## Colonic mucosal metabolites in germ-free mice 45 minutes after acute restraint stress versus unstressed germ-free mice

Adult male germ-free C57BL/6J mice were restrained for 15 minutes and culled 45 minutes after release, then compared with unstressed germ-free mice. Colonic mucosal scrapings were analysed by reversed-phase LC-MS in negative ion mode.

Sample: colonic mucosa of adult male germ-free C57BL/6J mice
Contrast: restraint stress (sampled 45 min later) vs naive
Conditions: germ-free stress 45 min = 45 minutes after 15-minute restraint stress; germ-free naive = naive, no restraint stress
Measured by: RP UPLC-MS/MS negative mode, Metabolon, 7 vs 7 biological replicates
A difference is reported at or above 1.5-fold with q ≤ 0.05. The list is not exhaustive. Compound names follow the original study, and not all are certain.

Of 270 compounds tested, 1 was higher and none lower in “germ-free stress 45 min” than in “germ-free naive”.

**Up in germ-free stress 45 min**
{"molecule": "Hexanoylglycine", "fold": "2.5×", "consistent_replicates": "7/7"}

Hexanoylglycine, a glycine conjugate of a medium-chain fatty acid, rises. The rise is smaller than right after restraint, suggesting that it fades during recovery.